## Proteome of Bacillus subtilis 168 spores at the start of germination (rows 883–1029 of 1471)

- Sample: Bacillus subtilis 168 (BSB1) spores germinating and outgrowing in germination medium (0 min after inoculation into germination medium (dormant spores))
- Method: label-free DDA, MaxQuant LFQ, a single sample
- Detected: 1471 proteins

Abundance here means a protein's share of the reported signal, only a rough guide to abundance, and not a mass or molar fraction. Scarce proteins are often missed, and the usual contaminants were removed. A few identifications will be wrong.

{"Rank": 883, "Gene": "yqeH", "Protein": "Uncharacterized protein YqeH", "Share (ppm)": 54}
{"Rank": 884, "Gene": "spoIIAB", "Protein": "Anti-sigma F factor", "Share (ppm)": 54}
{"Rank": 885, "Gene": "gntK", "Protein": "Gluconokinase", "Share (ppm)": 54}
{"Rank": 886, "Gene": "pyrC", "Protein": "Dihydroorotase", "Share (ppm)": 53}
{"Rank": 887, "Gene": "gbsR", "Protein": "HTH-type transcriptional repressor GbsR", "Share (ppm)": 53}
{"Rank": 888, "Gene": "relA", "Protein": "GTP pyrophosphokinase", "Share (ppm)": 53}
{"Rank": 889, "Gene": "yfjO", "Protein": "Uncharacterized RNA methyltransferase YfjO", "Share (ppm)": 53}
{"Rank": 890, "Gene": "mccB", "Protein": "Cystathionine gamma-lyase", "Share (ppm)": 53}
{"Rank": 891, "Gene": "yomI", "Protein": "SPbeta prophage-derived uncharacterized transglycosylase YomI", "Share (ppm)": 52}
{"Rank": 892, "Gene": "nfeD1", "Protein": "Membrane protein NfeD1b", "Share (ppm)": 52}
{"Rank": 893, "Gene": "ykpB", "Protein": "Uncharacterized oxidoreductase YkpB", "Share (ppm)": 52}
{"Rank": 894, "Gene": "ccpN", "Protein": "Transcriptional repressor CcpN", "Share (ppm)": 52}
{"Rank": 895, "Gene": "rpsL", "Protein": "Small ribosomal subunit protein uS12", "Share (ppm)": 51}
{"Rank": 896, "Gene": "bbmA", "Protein": "Intracellular maltogenic amylase", "Share (ppm)": 51}
{"Rank": 897, "Gene": "yueD", "Protein": "Benzil reductase ((S)-benzoin forming)", "Share (ppm)": 51}
{"Rank": 898, "Gene": "aroE", "Protein": "Shikimate dehydrogenase (NADP(+))", "Share (ppm)": 50}
{"Rank": 899, "Gene": "uvsE", "Protein": "UV DNA damage endonuclease", "Share (ppm)": 50}
{"Rank": 900, "Gene": "hutI", "Protein": "Imidazolonepropionase", "Share (ppm)": 50}
{"Rank": 901, "Gene": "nagB", "Protein": "Glucosamine-6-phosphate deaminase 1", "Share (ppm)": 50}
{"Rank": 902, "Gene": "acdA", "Protein": "Acyl-CoA dehydrogenase", "Share (ppm)": 49}
{"Rank": 903, "Gene": "truA", "Protein": "tRNA pseudouridine synthase A", "Share (ppm)": 49}
{"Rank": 904, "Gene": "gerE", "Protein": "Spore germination protein GerE", "Share (ppm)": 49}
{"Rank": 905, "Gene": "bshB1", "Protein": "N-acetyl-alpha-D-glucosaminyl L-malate deacetylase 1", "Share (ppm)": 48}
{"Rank": 906, "Gene": "iolB", "Protein": "5-deoxy-glucuronate isomerase", "Share (ppm)": 48}
{"Rank": 907, "Gene": "yydD", "Protein": "Uncharacterized protein YydD", "Share (ppm)": 48}
{"Rank": 908, "Gene": "yitV", "Protein": "Putative esterase YitV", "Share (ppm)": 48}
{"Rank": 909, "Gene": "yutE", "Protein": "Putative RNase YutE", "Share (ppm)": 48}
{"Rank": 910, "Gene": "ywrC", "Protein": "Uncharacterized HTH-type transcriptional regulator YwrC", "Share (ppm)": 48}
{"Rank": 911, "Gene": "iolI", "Protein": "Inosose isomerase", "Share (ppm)": 47}
{"Rank": 912, "Gene": "iolD", "Protein": "3D-(3,5/4)-trihydroxycyclohexane-1,2-dione hydrolase", "Share (ppm)": 47}
{"Rank": 913, "Gene": "yvrC", "Protein": "Uncharacterized ABC transporter substrate-binding lipoprotein YvrC", "Share (ppm)": 47}
{"Rank": 914, "Gene": "trhO", "Protein": "tRNA uridine(34) hydroxylase", "Share (ppm)": 46}
{"Rank": 915, "Gene": "ybbK", "Protein": "Uncharacterized protein YbbK", "Share (ppm)": 46}
{"Rank": 916, "Gene": "yurT", "Protein": "Uncharacterized protein YurT", "Share (ppm)": 46}
{"Rank": 917, "Gene": "ykuI", "Protein": "Uncharacterized EAL-domain containing protein YkuI", "Share (ppm)": 46}
{"Rank": 918, "Gene": "ywhA", "Protein": "Uncharacterized HTH-type transcriptional regulator YwhA", "Share (ppm)": 46}
{"Rank": 919, "Gene": "znuA", "Protein": "High-affinity zinc uptake system protein ZnuA", "Share (ppm)": 46}
{"Rank": 920, "Gene": "yhcM", "Protein": "Uncharacterized protein YhcM", "Share (ppm)": 46}
{"Rank": 921, "Gene": "lrpA", "Protein": "HTH-type transcriptional regulator LrpA", "Share (ppm)": 46}
{"Rank": 922, "Gene": "azr", "Protein": "FMN-dependent NADPH-azoreductase", "Share (ppm)": 46}
{"Rank": 923, "Gene": "cwlC", "Protein": "Sporulation-specific N-acetylmuramoyl-L-alanine amidase", "Share (ppm)": 45}
{"Rank": 924, "Gene": "bdbD", "Protein": "Disulfide bond formation protein D", "Share (ppm)": 45}
{"Rank": 925, "Gene": "yjcQ", "Protein": "Uncharacterized protein YjcQ", "Share (ppm)": 45}
{"Rank": 926, "Gene": "mtnA", "Protein": "Methylthioribose-1-phosphate isomerase", "Share (ppm)": 45}
{"Rank": 927, "Gene": "yitS", "Protein": "DegV domain-containing protein YitS", "Share (ppm)": 45}
{"Rank": 928, "Gene": "mtnD", "Protein": "Acireductone dioxygenase", "Share (ppm)": 45}
{"Rank": 929, "Gene": "gltC", "Protein": "Transcriptional dual regulator GltC", "Share (ppm)": 44}
{"Rank": 930, "Gene": "yezE", "Protein": "Uncharacterized HTH-type transcriptional regulator YezE", "Share (ppm)": 44}
{"Rank": 931, "Gene": "guaD", "Protein": "Guanine deaminase", "Share (ppm)": 44}
{"Rank": 932, "Gene": "yqjP", "Protein": "Probable metallo-hydrolase YqjP", "Share (ppm)": 44}
{"Rank": 933, "Gene": "lepA", "Protein": "Elongation factor 4", "Share (ppm)": 44}
{"Rank": 934, "Gene": "yycR", "Protein": "Glutathione-independent formaldehyde dehydrogenase", "Share (ppm)": 44}
{"Rank": 935, "Gene": "menF", "Protein": "Isochorismate synthase MenF", "Share (ppm)": 43}
{"Rank": 936, "Gene": "yrzL", "Protein": "UPF0297 protein YrzL", "Share (ppm)": 43}
{"Rank": 937, "Gene": "ydgI", "Protein": "Putative NAD(P)H nitroreductase YdgI", "Share (ppm)": 43}
{"Rank": 938, "Gene": "pcrB", "Protein": "Heptaprenylglyceryl phosphate synthase", "Share (ppm)": 43}
{"Rank": 939, "Gene": "fra", "Protein": "Intracellular iron chaperone frataxin", "Share (ppm)": 43}
{"Rank": 940, "Gene": "mnmG", "Protein": "tRNA uridine 5-carboxymethylaminomethyl modification enzyme MnmG", "Share (ppm)": 43}
{"Rank": 941, "Gene": "sigF", "Protein": "RNA polymerase sigma-F factor", "Share (ppm)": 42}
{"Rank": 942, "Gene": "yesJ", "Protein": "Uncharacterized N-acetyltransferase YesJ", "Share (ppm)": 42}
{"Rank": 943, "Gene": "licB", "Protein": "Lichenan-specific phosphotransferase enzyme IIB component", "Share (ppm)": 42}
{"Rank": 944, "Gene": "pcp", "Protein": "Pyrrolidone-carboxylate peptidase", "Share (ppm)": 42}
{"Rank": 945, "Gene": "ylxR", "Protein": "Uncharacterized protein YlxR", "Share (ppm)": 42}
{"Rank": 946, "Gene": "iolR", "Protein": "HTH-type transcriptional regulator IolR", "Share (ppm)": 42}
{"Rank": 947, "Gene": "yozE", "Protein": "UPF0346 protein YozE", "Share (ppm)": 42}
{"Rank": 948, "Gene": "rex", "Protein": "Redox-sensing transcriptional repressor Rex", "Share (ppm)": 42}
{"Rank": 949, "Gene": "mtnK", "Protein": "Methylthioribose kinase", "Share (ppm)": 42}
{"Rank": 950, "Gene": "ppsA", "Protein": "Plipastatin synthase subunit A", "Share (ppm)": 42}
{"Rank": 951, "Gene": "yoaA", "Protein": "Uncharacterized N-acetyltransferase YoaA", "Share (ppm)": 42}
{"Rank": 952, "Gene": "ylaL", "Protein": "Uncharacterized protein YlaL", "Share (ppm)": 42}
{"Rank": 953, "Gene": "hemW", "Protein": "Heme chaperone HemW", "Share (ppm)": 41}
{"Rank": 954, "Gene": "ydeS", "Protein": "Uncharacterized HTH-type transcriptional regulator YdeS", "Share (ppm)": 41}
{"Rank": 955, "Gene": "ywjG", "Protein": "Uncharacterized protein YwjG", "Share (ppm)": 41}
{"Rank": 956, "Gene": "menC", "Protein": "o-succinylbenzoate synthase", "Share (ppm)": 41}
{"Rank": 957, "Gene": "fruR", "Protein": "Uncharacterized HTH-type transcriptional regulator FruR", "Share (ppm)": 41}
{"Rank": 958, "Gene": "yfkM", "Protein": "General stress protein 18", "Share (ppm)": 41}
{"Rank": 959, "Gene": "qoxA", "Protein": "Quinol oxidase subunit 2", "Share (ppm)": 41}
{"Rank": 960, "Gene": "rocR", "Protein": "Transcriptional activator RocR", "Share (ppm)": 41}
{"Rank": 961, "Gene": "mnmE", "Protein": "tRNA modification GTPase MnmE", "Share (ppm)": 40}
{"Rank": 962, "Gene": "lipM", "Protein": "Octanoyltransferase LipM", "Share (ppm)": 40}
{"Rank": 963, "Gene": "yloU", "Protein": "Uncharacterized protein YloU", "Share (ppm)": 40}
{"Rank": 964, "Gene": "ypjQ", "Protein": "Uncharacterized protein YpjQ", "Share (ppm)": 40}
{"Rank": 965, "Gene": "prmA", "Protein": "Ribosomal protein L11 methyltransferase", "Share (ppm)": 40}
{"Rank": 966, "Gene": "ykfC", "Protein": "Gamma-D-glutamyl-L-lysine dipeptidyl-peptidase", "Share (ppm)": 39}
{"Rank": 967, "Gene": "paiA", "Protein": "Spermidine/spermine N(1)-acetyltransferase", "Share (ppm)": 39}
{"Rank": 968, "Gene": "hfq", "Protein": "RNA-binding protein Hfq", "Share (ppm)": 39}
{"Rank": 969, "Gene": "csrA", "Protein": "Translational regulator CsrA", "Share (ppm)": 39}
{"Rank": 970, "Gene": "yocD", "Protein": "Putative carboxypeptidase YocD", "Share (ppm)": 39}
{"Rank": 971, "Gene": "purN", "Protein": "Phosphoribosylglycinamide formyltransferase", "Share (ppm)": 39}
{"Rank": 972, "Gene": "yuaI", "Protein": "Uncharacterized N-acetyltransferase YuaI", "Share (ppm)": 39}
{"Rank": 973, "Gene": "ureA", "Protein": "Urease subunit gamma", "Share (ppm)": 38}
{"Rank": 974, "Gene": "cggR", "Protein": "Central glycolytic genes regulator", "Share (ppm)": 38}
{"Rank": 975, "Gene": "yuzD", "Protein": "Putative disulfide oxidoreductase YuzD", "Share (ppm)": 38}
{"Rank": 976, "Gene": "bacC", "Protein": "Dihydroanticapsin 7-dehydrogenase", "Share (ppm)": 38}
{"Rank": 977, "Gene": "yhzB", "Protein": "Uncharacterized protein YhzB", "Share (ppm)": 38}
{"Rank": 978, "Gene": "metE", "Protein": "5-methyltetrahydropteroyltriglutamate--homocysteine methyltransferase", "Share (ppm)": 38}
{"Rank": 979, "Gene": "yceE", "Protein": "Uncharacterized protein YceE", "Share (ppm)": 38}
{"Rank": 980, "Gene": "ytbE", "Protein": "Uncharacterized oxidoreductase YtbE", "Share (ppm)": 38}
{"Rank": 981, "Gene": "yxjI", "Protein": "Uncharacterized protein YxjI", "Share (ppm)": 38}
{"Rank": 982, "Gene": "yxkC", "Protein": "Uncharacterized protein YxkC", "Share (ppm)": 38}
{"Rank": 983, "Gene": "folC", "Protein": "Dihydrofolate synthase/folylpolyglutamate synthase", "Share (ppm)": 38}
{"Rank": 984, "Gene": "yqhS", "Protein": "3-dehydroquinate dehydratase", "Share (ppm)": 37}
{"Rank": 985, "Gene": "pstS", "Protein": "Phosphate-binding protein PstS", "Share (ppm)": 37}
{"Rank": 986, "Gene": "ywfO", "Protein": "Uncharacterized protein YwfO", "Share (ppm)": 37}
{"Rank": 987, "Gene": "salA", "Protein": "Iron-sulfur cluster carrier protein", "Share (ppm)": 37}
{"Rank": 988, "Gene": "purE", "Protein": "N5-carboxyaminoimidazole ribonucleotide mutase", "Share (ppm)": 37}
{"Rank": 989, "Gene": "nrdE", "Protein": "Ribonucleoside-diphosphate reductase subunit alpha", "Share (ppm)": 37}
{"Rank": 990, "Gene": "glvA", "Protein": "Maltose-6'-phosphate glucosidase", "Share (ppm)": 37}
{"Rank": 991, "Gene": "ydhC", "Protein": "Uncharacterized HTH-type transcriptional regulator YdhC", "Share (ppm)": 37}
{"Rank": 992, "Gene": "acoC", "Protein": "Dihydrolipoyllysine-residue acetyltransferase component of acetoin cleaving system", "Share (ppm)": 37}
{"Rank": 993, "Gene": "mutS", "Protein": "DNA mismatch repair protein MutS", "Share (ppm)": 37}
{"Rank": 994, "Gene": "nnrD", "Protein": "ADP-dependent (S)-NAD(P)H-hydrate dehydratase", "Share (ppm)": 37}
{"Rank": 995, "Gene": "rnz", "Protein": "Ribonuclease Z", "Share (ppm)": 37}
{"Rank": 996, "Gene": "comEB", "Protein": "ComE operon protein 2", "Share (ppm)": 37}
{"Rank": 997, "Gene": "ligd", "Protein": "Bifunctional non-homologous end joining protein LigD", "Share (ppm)": 37}
{"Rank": 998, "Gene": "iolC", "Protein": "5-dehydro-2-deoxygluconokinase", "Share (ppm)": 36}
{"Rank": 999, "Gene": "xre", "Protein": "HTH-type transcriptional regulator Xre", "Share (ppm)": 36}
{"Rank": 1000, "Gene": "ywzC", "Protein": "UPF0741 protein YwzC", "Share (ppm)": 36}
{"Rank": 1001, "Gene": "ycdA", "Protein": "Uncharacterized lipoprotein YcdA", "Share (ppm)": 36}
{"Rank": 1002, "Gene": "yutJ", "Protein": "NADH dehydrogenase-like protein YutJ", "Share (ppm)": 36}
{"Rank": 1003, "Gene": "ispD", "Protein": "2-C-methyl-D-erythritol 4-phosphate cytidylyltransferase", "Share (ppm)": 36}
{"Rank": 1004, "Gene": "pxpC", "Protein": "5-oxoprolinase subunit C", "Share (ppm)": 36}
{"Rank": 1005, "Gene": "yybB", "Protein": "Probable metallo-hydrolase YybB", "Share (ppm)": 36}
{"Rank": 1006, "Gene": "pdhI", "Protein": "Pyruvate dehydrogenase inhibitor", "Share (ppm)": 36}
{"Rank": 1007, "Gene": "purD", "Protein": "Phosphoribosylamine--glycine ligase", "Share (ppm)": 36}
{"Rank": 1008, "Gene": "hisG", "Protein": "ATP phosphoribosyltransferase", "Share (ppm)": 36}
{"Rank": 1009, "Gene": "comA", "Protein": "Transcriptional regulatory protein ComA", "Share (ppm)": 36}
{"Rank": 1010, "Gene": "mdxK", "Protein": "Maltose phosphorylase", "Share (ppm)": 36}
{"Rank": 1011, "Gene": "ytnP", "Protein": "Probable quorum-quenching lactonase YtnP", "Share (ppm)": 35}
{"Rank": 1012, "Gene": "qoxB", "Protein": "Quinol oxidase subunit 1", "Share (ppm)": 35}
{"Rank": 1013, "Gene": "addA", "Protein": "ATP-dependent helicase/nuclease subunit A", "Share (ppm)": 35}
{"Rank": 1014, "Gene": "lutC", "Protein": "Lactate utilization protein C", "Share (ppm)": 35}
{"Rank": 1015, "Gene": "tagD", "Protein": "Glycerol-3-phosphate cytidylyltransferase", "Share (ppm)": 35}
{"Rank": 1016, "Gene": "araR", "Protein": "Arabinose metabolism transcriptional repressor", "Share (ppm)": 35}
{"Rank": 1017, "Gene": "rlmP", "Protein": "23S rRNA (guanosine(2553)-2'-O)-methyltransferase RlmP", "Share (ppm)": 35}
{"Rank": 1018, "Gene": "guaC", "Protein": "GMP reductase", "Share (ppm)": 35}
{"Rank": 1019, "Gene": "ktrC", "Protein": "Ktr system potassium uptake protein C", "Share (ppm)": 35}
{"Rank": 1020, "Gene": "rqcH", "Protein": "Rqc2 homolog RqcH", "Share (ppm)": 35}
{"Rank": 1021, "Gene": "cutI", "Protein": "Copper-binding protein CutI", "Share (ppm)": 34}
{"Rank": 1022, "Gene": "ysnF", "Protein": "Stress response protein YsnF", "Share (ppm)": 34}
{"Rank": 1023, "Gene": "oppD", "Protein": "Oligopeptide transport ATP-binding protein OppD", "Share (ppm)": 34}
{"Rank": 1024, "Gene": "lutA", "Protein": "Lactate utilization protein A", "Share (ppm)": 34}
{"Rank": 1025, "Gene": "ydeI", "Protein": "Uncharacterized protein YdeI", "Share (ppm)": 34}
{"Rank": 1026, "Gene": "yjfA", "Protein": "Uncharacterized protein YjfA", "Share (ppm)": 34}
{"Rank": 1027, "Gene": "gbsB", "Protein": "Choline dehydrogenase", "Share (ppm)": 34}
{"Rank": 1028, "Gene": "gamA", "Protein": "Glucosamine-6-phosphate deaminase 2", "Share (ppm)": 34}
{"Rank": 1029, "Gene": "secDF", "Protein": "Protein translocase subunit SecDF", "Share (ppm)": 34}